Metabolites detected in proximal small intestine contents of untreated C57BL/6 mice (negative-mode LC-MS) (rows 1–180 of 361)

Contents of the proximal small intestine were collected from control C57BL/6 mice that drank vehicle for 24 hours, in a study of amoxicillin's effects along the gut. Untargeted negative-mode reversed-phase LC-MS/MS detected acids, bile acids, fatty acids and conjugated metabolites. In mice, bile acids are mostly conjugated to taurine in the liver, and gut bacteria deconjugate them with bile salt hydrolases.

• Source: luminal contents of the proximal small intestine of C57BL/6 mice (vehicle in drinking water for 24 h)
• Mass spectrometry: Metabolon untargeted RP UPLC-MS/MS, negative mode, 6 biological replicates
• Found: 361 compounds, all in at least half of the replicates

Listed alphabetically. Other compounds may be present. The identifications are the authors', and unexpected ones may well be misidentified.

1,2,3-Benzenetriol sulfate; 1,5-Anhydroglucitol; 1-Pentanol sulfate; 10-Hydroxystearic acid; 12,13-DiHOME; 12-Dehydrocholic acid; 13-HODE or 9-HODE; 16-Hydroxypalmitic acid; 18-Methylnonadecanoic acid; 2',3'-Cyclic UMP; 2'-Deoxyuridine; 2'-O-Methyluridine; 2,3-Dihydroxy-5-methylthio-4-pentenoic acid (tentative); 2,4,6-Trihydroxybenzoic acid; 2-Acetamidophenol sulfate: seen in 3 of 6; 2-Aminophenol sulfate; 2-Hydroxydecanoic acid; 2-Hydroxymyristic acid; 2-Hydroxyoctanoic acid: seen in 5 of 6; 2-Hydroxyoleic acid; 2-Hydroxypalmitic acid; 2-Hydroxysebacic acid; 2-Hydroxystearic acid; 2-Methylcitric acid or Homocitric acid; 3'-AMP; 3'-GMP: seen in 5 of 6; 3-(3-Hydroxyphenyl)propionic acid sulfate.
3-(4-Hydroxyphenyl)lactic acid; 3-Acetylphenol sulfate: seen in 3 of 6; 3-Dehydrocholic acid; 3-Hydroxy-2-methylpyridine sulfate: seen in 3 of 6; 3-Hydroxyarachidic acid (tentative): seen in 4 of 6; 3-Hydroxyhexadecanoic acid: seen in 5 of 6; 3-Hydroxyoctanoic acid: seen in 5 of 6; 3-Hydroxyoleic acid (tentative); 3-Hydroxypyridine sulfate; 3-Hydroxysebacic acid; 3-Hydroxystearic acid; 3-Hydroxytetradecanoic acid; 3-Indoleglyoxylic acid: seen in 4 of 6; 3-Methyl-2-oxopentanoic acid; 3beta-Hydroxy-5-cholestenoic acid: seen in 3 of 6; 4-Acetylcatechol sulfate; 4-Hydroxybenzaldehyde: seen in 5 of 6; 4-Hydroxycinnamic acid sulfate; 4-Hydroxyhippuric acid; 4-Hydroxyphenylacetic acid: seen in 5 of 6; 4-Hydroxyphenylacetic acid sulfate; 4-Hydroxyphenylpyruvic acid; 4-Methyl-2-oxopentanoic acid; 4-Pyridoxic acid; 4-Vinylcatechol sulfate: seen in 4 of 6; 5,6-Dihydrouridine; 5-HEPE.
5-HETE; 5-Hydroxypicolinic acid: seen in 4 of 6; 5-Methyluridine; 6-Oxolithocholic acid; 6beta-Hydroxylithocholic acid; 7-Ketodeoxycholic acid; 7-Ketolithocholic acid; 7alpha-Hydroxy-3-oxo-4-cholestenoic acid; 8-Hydroxyoctanoic acid: seen in 5 of 6; 9,10-DiHOME; Aconitic acid; Adenylyl-(3'-5')-cytidine; Adenylyl-(3'-5')-uridine; Adenylyladenosine (tentative); Adenylylguanosine (tentative); Ala-Ile-Ala; alpha-CMBHC glucuronide; alpha-Muricholic acid; Apigenin; Apigenin 7-O-(6-malonylglucoside): seen in 5 of 6; Apigenin glucuronide; Arachidonic acid; Azelaic acid; Benzoic acid; beta-Muricholic acid: seen in 5 of 6; Biochanin A; Biopterin: seen in 3 of 6.
cAMP: seen in 3 of 6; Catechol sulfate; Chenodeoxycholic acid; Chenodeoxycholic acid sulfate; Cholic acid; Cholic acid sulfate; Chrysoeriol: seen in 4 of 6; Citric acid; Coumestrol; Cyclic ADP-ribose; Cytidine 2',3'-cyclic phosphate: seen in 5 of 6; Cytidylyl-(3'-5')-guanosine: seen in 4 of 6; Cytidylylcytidine (tentative); Cytidylyluridine (tentative); Daidzein; Daidzein 7-O-glucuronide; Daidzein sulfate; Deoxycholic acid; Deoxyguanosine; Deoxyinosine; DGMG 16:0 (tentative); DGMG 18:2 (tentative); DHA; Diosmetin: seen in 3 of 6; Docosanedioic acid; Dodecanedioic acid; Eicosanedioic acid.
Enterolactone sulfate; EPA; Equol glucuronide; Equol sulfate; Erythrose: seen in 5 of 6; Ethyl alpha-glucopyranoside; FA 10:0; FA 12:0; FA 12:1;DC (tentative); FA 14:1; FA 14:2 (tentative); FA 15:0; FA 16:1;DC (tentative); FA 16:2; FA 16:3; FA 17:0; FA 17:1; FA 18:3; FA 19:0; FA 19:1; FA 20:0; FA 20:1; FA 20:2; FA 20:3; FA 22:1; FA 22:2; FA 22:3.
FA 22:3 (tentative); FA 22:5; FA 24:6; FA 6:0; FA 7:0; FA 8:0; FAD; Ferulic acid; Ferulic acid 4-sulfate; Ferulylglycine; FMN; Formononetin; gamma-CEHC glucuronide (tentative); gamma-Glutamyltyrosine; Genistein; Genistein glucuronide (tentative); Genistein sulfate (tentative); Glycerol; Glycitein glucuronide (tentative); Glycochenodeoxycholic acid; Glycocholic acid; Glycomuricholic acid (tentative); Glycoursodeoxycholic acid; Guanosine; Guanylyl-(3'-5')-adenosine (tentative); Guanylyl-(3'-5')-uridine; Guanylylcytidine.
Heptadecanedioic acid; Hexadecanedioic acid; Hexanoylglycine: seen in 5 of 6; Hippuric acid; Histidine; Hyocholic acid; Hyodeoxycholic acid; Indole-3-carboxaldehyde; Indole-3-carboxylic acid; Indoleacetylglycine; Indolelactic acid: seen in 5 of 6; Indolepropionylglycine; Indoxyl sulfate; Isobutyrylglycine: seen in 4 of 6; Isoleucylglycine; Isovalerylglycine; Isoxanthohumol: seen in 3 of 6; Kynurenic acid.

Taurine-conjugated bile acids, such as taurocholic, taurochenodeoxycholic, taurodeoxycholic and tauroursodeoxycholic acid, are detected alongside unconjugated and glycine-conjugated forms. Glucuronide and sulfate conjugates of dietary isoflavones, such as daidzein 7-O-glucuronide and equol glucuronide, are also present, consistent with host conjugates excreted in bile.